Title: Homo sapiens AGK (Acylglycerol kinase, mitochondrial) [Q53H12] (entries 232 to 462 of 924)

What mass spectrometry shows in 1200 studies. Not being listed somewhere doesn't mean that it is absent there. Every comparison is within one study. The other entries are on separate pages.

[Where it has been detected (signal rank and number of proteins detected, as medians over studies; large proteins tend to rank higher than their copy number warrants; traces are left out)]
patient-derived tumoroids: rank 1500 of 6600 (1 study)
HFFF-TERT fibroblasts (Homo sapiens with human cytomegalovirus): rank 1400 of 5800 (1 study)
SiHa cells (Homo sapiens with Human papillomavirus type 16): rank 1100 of 3900 (1 study)
EBC-1 cells: rank 1500 of 7100 (1 study)
MDA-MB-415 cells: rank 1100 of 4000 (1 study)
PeTa cells: rank 1100 of 3700 (1 study)
CD8+ T cells: rank 950 of 2800 (2 studies, 670 to 1200)
iPSC-derived neural cells: rank 1600 of 8300 (1 study)
SK-MEL-28 cells: rank 1500 of 7000 (2 studies, 1400 to 1600)
iPSC-derived cortical neurons: rank 1300 of 5500 (2 studies, 1000 to 1600)
SK-N-BE(2)-C cells: rank 1200 of 4700 (1 study)
HFFF2 cells: rank 1500 of 6700 (1 study)
A375 cells: rank 1400 of 6000 (13 studies, middle half 1100 to 1500)
microglia: rank 1600 of 7200 (1 study)
Huh7 cells (Homo sapiens with SARS coronavirus): rank 1500 of 6500 (1 study)
liver metastasis: rank 1500 of 7000 (1 study)
monocyte-derived mature dendritic cells: rank 1200 of 3900 (1 study)
hippocampus: rank 1200 of 4100 (2 studies, 1100 to 1300)
fibroblasts: rank 1400 of 5700 (6 studies, 1100 to 2500)
A1847 cells: rank 1200 of 4400 (1 study)
HepG2 cells: rank 1500 of 6200 (19 studies, middle half 1200 to 1700)
A-498 cells: rank 1600 of 7400 (1 study)
Ewing sarcoma cells: rank 1600 of 7300 (1 study)
cardiac endothelial cells: rank 1700 of 8400 (1 study)
lymphoblastoid cells: rank 1100 of 3600 (2 studies)
SD-1 cells: rank 1400 of 5700 (1 study)
HEL92.1.7 cells: rank 1400 of 5800 (1 study)
Panc-1 cells: rank 1500 of 6600 (5 studies, 1400 to 3200)
HEK293A cells: rank 1300 of 4400 (1 study)
cervical squamous cell carcinoma cells: rank 1500 of 6300 (1 study)
A549 cells (Homo sapiens with Influenza A virus): rank 1600 of 7100 (4 studies, 1400 to 1700)
HFFF2 cells (Homo sapiens with Human betaherpesvirus 5): rank 1600 of 6800 (1 study)
BE(2)-C cells: rank 1400 of 5400 (2 studies, 960 to 1800)
SK-N-BE(2) cells (Homo sapiens with Human alphaherpesvirus 3): rank 1400 of 5600 (1 study)
SK-N-SH cells (Homo sapiens with Japanese encephalitis virus): rank 1100 of 3200 (1 study)
SW480 cells: rank 1600 of 6900 (7 studies, 1500 to 3300)
pancreatic stellate cells: rank 1200 of 4200 (1 study)
Calu-3 cells: rank 1600 of 7400 (2 studies, 1600 to 1700)
SK-N-SH cells (Homo sapiens with West Nile virus): rank 1100 of 3200 (1 study)
fibroblasts (Homo sapiens with human cytomegalovirus): rank 1600 of 6600 (1 study)
bronchial epithelial cells (Homo sapiens with Severe acute respiratory syndrome-related coronavirus): rank 1400 of 5400 (1 study)
embryonic stem cells: rank 1600 of 7200 (5 studies, 1100 to 2700)
brown adipocytes: rank 1100 of 3100 (1 study)
HPAC cells: rank 1500 of 6100 (1 study)
bronchial epithelial cells: rank 1300 of 4600 (2 studies)
Huh7 cells (Homo sapiens with Severe acute respiratory syndrome coronavirus 2): rank 1500 of 5900 (2 studies, 1100 to 1900)
urothelial tumor cells: rank 1200 of 3700 (1 study)
iPSC-derived astrocytes (Homo sapiens with JC polyomavirus): rank 1700 of 7600 (1 study)
transplanted colon organoids: rank 1300 of 4700 (1 study)
limbal epithelial stem cells: rank 1200 of 4100 (1 study)
double-positive cells: rank 1500 of 5800 (1 study)
LS180 cells: rank 2000 of 11000 (1 study)
A549 cells: rank 1600 of 6300 (28 studies, middle half 1300 to 1800)
cerebellar cortex: rank 760 of 1500 (1 study)
organotypic epidermis: rank 1600 of 6700 (1 study)
QH cells: rank 1200 of 3500 (1 study)
LNCaP AI cells: rank 1600 of 6700 (1 study)
muscle-tendon tissue: rank 1100 of 3000 (1 study)
frontal cortex: rank 1200 of 3900 (4 studies, 900 to 4500)
thoracic aorta: rank 1600 of 6800 (1 study)
MRC-5 cells (Homo sapiens with Simian adenovirus Y25 with Severe acute respiratory syndrome coronavirus 2): rank 1500 of 5900 (1 study)
1321N1 cells: rank 2100 of 11000 (1 study)
colon submucosa/wall: rank 1100 of 3000 (1 study)
adrenal gland: rank 1600 of 6300 (3 studies, 940 to 1800)
BT40 cells: rank 1400 of 4600 (1 study)
liver sinusoidal endothelial cells: rank 1600 of 6800 (1 study)
cerebral organoids: rank 1600 of 6100 (6 studies, 680 to 2600)
UT-7 cells: rank 1500 of 5900 (1 study)
UM-UC-3 cells: rank 1300 of 4100 (2 studies, 960 to 1600)
lung adenocarcinoma cells: rank 1700 of 7100 (2 studies, 1400 to 2000)
MM6 cells: rank 1500 of 5900 (1 study)
RCC4 cells: rank 1600 of 6300 (1 study)
T cells: rank 1300 of 3900 (6 studies, 720 to 1700)
bronchoalveolar lavage fluid: rank 1400 of 4600 (1 study)
pericytes: rank 1600 of 6500 (1 study)
HEL cells: rank 1500 of 5500 (1 study)
HUVEC: rank 1600 of 6500 (5 studies, 760 to 1900)
CD4+ CAR-T cells: rank 1400 of 5100 (1 study)
gastric cancer cell lines: rank 1800 of 7500 (1 study)
chronic lymphocytic leukemia cells: rank 1200 of 3800 (3 studies, 1100 to 1500)
H1975 cells: rank 1100 of 3000 (1 study)
JHOC-5 cells: rank 1700 of 6900 (2 studies)
hTERT-BJ-5ta fibroblasts: rank 980 of 2300 (1 study)
iPSC-derived cardioids: rank 1400 of 4600 (1 study)
brain: rank 1400 of 4700 (5 studies, 430 to 1700)
dermal lymphatic endothelial cells: rank 1400 of 4600 (1 study)
OKF6/TERT1 cells: rank 1300 of 4100 (1 study)
kidney cortex: rank 1400 of 4600 (2 studies, 1100 to 1700)
iPSC-derived cardiomyocyte differentiation culture: rank 1400 of 4400 (1 study)
HT-29 cells: rank 1800 of 7100 (6 studies, 1100 to 3300)
induced pluripotent stem cells: rank 1800 of 7300 (17 studies, middle half 1500 to 2500)
Hep3B2.1-7 cells: rank 1700 of 6600 (1 study)
H460 cells: rank 1500 of 4800 (2 studies, 1200 to 1700)
DU145 cells: rank 1700 of 6200 (2 studies, 1600 to 1800)
craniopharyngioma: rank 1300 of 3600 (1 study)
Calu-3 cells (Homo sapiens with Severe acute respiratory syndrome coronavirus 2): rank 1800 of 7400 (4 studies, 1700 to 2400)
brainstem: rank 1300 of 4000 (1 study)
SK-N-BE(2) cells: rank 1700 of 6600 (2 studies, 1200 to 2200)
HFF-1 cells (Homo sapiens with Human betaherpesvirus 5): rank 1500 of 5100 (1 study)
Capan-2 cells: rank 1500 of 4900 (1 study)
T47D cells: rank 1500 of 4700 (6 studies, 990 to 3400)
1411H cells: rank 980 of 2100 (1 study)
Ishikawa cells: rank 1600 of 5400 (2 studies, 1200 to 2000)
Mono-Mac-6 cells: rank 1700 of 6000 (1 study)
tumor pericytes: rank 1600 of 5600 (1 study)
SK-BR-3 cells: rank 1600 of 5600 (3 studies, 1400 to 2100)
ovarian clear cell carcinoma cells: rank 1700 of 6100 (1 study)
3D bone model: rank 1300 of 3300 (1 study)
BxPC-3 cells: rank 1300 of 3400 (2 studies)
synovial membrane: rank 1800 of 7000 (1 study)
NCH82 cells: rank 1100 of 2600 (1 study)
MDA-MB-468 cells: rank 1700 of 6200 (4 studies, 1300 to 1900)
activated CD4+ T cells: rank 1300 of 3400 (1 study)
1BR3-hTERT cells: rank 1900 of 7400 (1 study)
KCNR cells: rank 2000 of 8700 (1 study)
Jurkat cells: rank 1700 of 6300 (16 studies, middle half 1600 to 2200)
2-cell embryo: rank 1700 of 6100 (1 study)
SUM159PT cells: rank 1600 of 5600 (4 studies, 750 to 2100)
MCF10A cells: rank 1700 of 6000 (8 studies, middle half 1400 to 1800)
HCT116 cells: rank 1700 of 5700 (28 studies, middle half 1500 to 1900)
hESC-derived organoids: rank 1900 of 7200 (1 study)
MDA-MB-231-LM2 cells: rank 1600 of 5600 (1 study)
MOLM-13 cells: rank 1700 of 5800 (3 studies, 1500 to 2000)
HCCLM3 cells: rank 1700 of 5800 (1 study)
coronary artery endothelial cells: rank 1500 of 4700 (3 studies, 1400 to 1800)
primary hepatocytes: rank 1600 of 5400 (2 studies, 1200 to 2100)
conventional CD4+ T cells: rank 1200 of 3000 (1 study)
HFF-1 cells: rank 1600 of 5400 (3 studies, 1500 to 1700)
NIH:OVCAR-3 cells: rank 1600 of 4900 (1 study)
SGBS preadipocytes: rank 1100 of 2600 (1 study)
kidney: rank 1300 of 3600 (6 studies, 1000 to 1600)
HLE-B3 cells: rank 1500 of 4600 (1 study)
triple-negative breast cancer cells: rank 1100 of 2300 (1 study)
HD-MB03 cells: rank 1500 of 4300 (2 studies, 1100 to 1900)
iPSC-derived midbrain progenitor cells: rank 1800 of 6700 (1 study)
medulloblastoma: rank 2000 of 7700 (2 studies, 1500 to 2400)
induced regulatory T cells: rank 1300 of 3500 (1 study)
liver spheroids: rank 1400 of 3700 (2 studies, 970 to 1800)
iPSC-derived podocytes: rank 1300 of 3400 (1 study)
pancreatic β-like cell spheroids: rank 1100 of 2400 (1 study)
MEL202 R625G-DEG cells: rank 2000 of 7900 (1 study)
iris: rank 1200 of 2800 (1 study)
monocytes (Homo sapiens with Zika virus): rank 1200 of 2800 (1 study)
RPMI-8226 cells: rank 1600 of 4900 (3 studies, 1000 to 1700)
HL-60 cells: rank 1400 of 3800 (5 studies, 1200 to 2300)
LUHMES cells: rank 1600 of 4700 (2 studies, 1300 to 1800)
CD3+ T cells: rank 1300 of 3100 (1 study)
cartilage chondrocytes: rank 1300 of 3100 (1 study)
colon organoids: rank 1700 of 5400 (2 studies, 1300 to 2000)
HFFF-TERT fibroblasts: rank 1900 of 6900 (2 studies, 1800 to 2000)
skin organoid epidermis: rank 1900 of 7100 (1 study)
HT-1080 cells: rank 1600 of 5000 (5 studies, 1100 to 1800)
Merkel cell carcinoma xenograft tumor (Homo sapiens with Mus musculus): rank 2400 of 11000 (1 study)
synovial fibroblasts: rank 1800 of 6000 (1 study)
MDA-MB-231 cells: rank 1600 of 4700 (30 studies, middle half 1300 to 1900)
HFFF-TERT fibroblasts (Homo sapiens with Vaccinia virus): rank 1900 of 6900 (2 studies, 1900 to 2000)
MO3.13 cells: rank 1100 of 2400 (2 studies, 1000 to 1300)
low-grade serous ovarian cancer cells: rank 1300 of 3400 (1 study)
olfactory bulb: rank 1300 of 3000 (2 studies)
tumor: rank 1800 of 6200 (1 study)
AC16 cells: rank 1900 of 6500 (2 studies, 1100 to 2600)
intracellular in epithelial cells (Pseudomonas aeruginosa with Homo sapiens): rank 1500 of 4200 (1 study)
HSC-6 cells: rank 1300 of 3200 (1 study)
bone marrow plasma cells: rank 1600 of 4900 (2 studies, 1200 to 2100)
A549-ACE2 cells (Homo sapiens with Severe acute respiratory syndrome coronavirus 2): rank 1800 of 5700 (3 studies, 990 to 1800)
hepatic stellate cells: rank 1900 of 6400 (1 study)
HCC1937 cells: rank 1500 of 4100 (1 study)
kidney organoids: rank 1500 of 4200 (1 study)
regulatory T cells: rank 1300 of 3100 (1 study)
CaOV3 cells: rank 1700 of 5000 (1 study)
cardiac microtissue: rank 1400 of 3300 (1 study)
DLD-1 cells: rank 1900 of 6600 (5 studies, 1500 to 2600)
endothelial cells: rank 1600 of 4300 (1 study)
midbrain organoids: rank 1600 of 4400 (2 studies, 1500 to 1600)
ovarian tumor: rank 2000 of 7300 (3 studies, 1800 to 2200)
SCC13 cells: rank 1600 of 4400 (1 study)
HBEC3-KT cells: rank 1600 of 4600 (1 study)
SW480 and SW620 cells: rank 1400 of 3700 (1 study)
breast cell lines: rank 1200 of 2300 (1 study)
SK-MEL-147 cells: rank 2100 of 8000 (1 study)
RD cells (Homo sapiens with Enterovirus A71): rank 1200 of 2600 (1 study)
pleura: rank 1800 of 5500 (1 study)
pluripotent stem cells: rank 1800 of 5600 (1 study)
RPE1 cells: rank 1700 of 5100 (2 studies, 890 to 2500)
T2 cells: rank 1600 of 4700 (1 study)
DAOY cells: rank 1800 of 5900 (2 studies, 1800 to 1900)
Huh1 cells: rank 1800 of 5900 (2 studies, 1500 to 2200)
pancreatic neuroendocrine neoplasm: rank 2000 of 7000 (1 study)
HepaRG cells: rank 1100 of 2200 (3 studies, 800 to 1200)
skeletal muscle myotubes: rank 1400 of 3400 (2 studies, 1200 to 1600)
LX-2 cells: rank 2100 of 7300 (2 studies, 1900 to 2200)
SIG-M5 cells: rank 1800 of 5800 (1 study)
A375R cells: rank 1800 of 5600 (1 study)
amniotic fluid cells: rank 1300 of 2700 (1 study)
NCI-H838 cells: rank 1400 of 3100 (1 study)
A549 cells (Homo sapiens with Simian adenovirus Y25 with Severe acute respiratory syndrome coronavirus 2): rank 1900 of 6400 (1 study)
low-grade serous ovarian carcinoma cell lines: rank 1800 of 5500 (1 study)
SK-HEP-1 cells: rank 1500 of 3600 (1 study)
LPS141 cells: rank 2000 of 6600 (1 study)
neuroepithelial stem cells: rank 1400 of 3200 (1 study)
SF188 cells: rank 1300 of 2800 (1 study)
OMM2.3 cells: rank 1400 of 3300 (1 study)
UPMM3 cells: rank 1400 of 3200 (1 study)
endothelial colony forming cells: rank 2200 of 8300 (1 study)
bone marrow mesenchymal stromal cells: rank 1700 of 4800 (2 studies, 1400 to 2000)
N/TERT keratinocytes: rank 1700 of 4700 (1 study)
head and neck squamous cell carcinoma tumor: rank 2300 of 9200 (1 study)
lung: rank 1900 of 5800 (5 studies, 1500 to 3300)
A549-ACE2 cells (Homo sapiens with Severe acute respiratory syndrome-related coronavirus): rank 1800 of 5700 (1 study)
cancer-associated fibroblasts: rank 2000 of 6700 (2 studies, 1300 to 2700)
skin fibroblasts: rank 1600 of 4100 (7 studies, 1200 to 4800)
colon goblet cells: rank 2000 of 6800 (1 study)
CHME3 cells: rank 1500 of 3800 (1 study)
NUGC cells: rank 1200 of 2200 (1 study)
MCF-7 cells: rank 1700 of 4800 (26 studies, middle half 1400 to 2000)
UPMM2 cells: rank 1300 of 3000 (1 study)
colon cancer cells: rank 1900 of 6100 (1 study)
aortic endothelial cells: rank 1900 of 6100 (2 studies, 1700 to 2200)
GP2d cells: rank 2000 of 6200 (1 study)
breast tumor: rank 1600 of 4400 (6 studies, 1400 to 2800)
pericytes (Homo sapiens with Severe acute respiratory syndrome coronavirus 2): rank 2000 of 6500 (1 study)
SET-2 cells: rank 1900 of 5900 (1 study)
monocyte-derived macrophages: rank 1900 of 5700 (6 studies, 1100 to 2100)
induced hepatocytes: rank 1900 of 5900 (1 study)
brain organoids (Homo sapiens with Oropouche virus): rank 1800 of 5200 (1 study)
IGROV1 cells: rank 1800 of 5200 (1 study)
U251 cells: rank 1800 of 5400 (3 studies, 920 to 4100)
metastatic pancreatic ductal adenocarcinoma tumor: rank 2100 of 7000 (1 study)
PC-3 and PC-3M cells: rank 1300 of 2600 (1 study)
THP-1 macrophages: rank 1900 of 5500 (5 studies, 1000 to 2800)
SK-MEL-239 cells: rank 1700 of 4700 (1 study)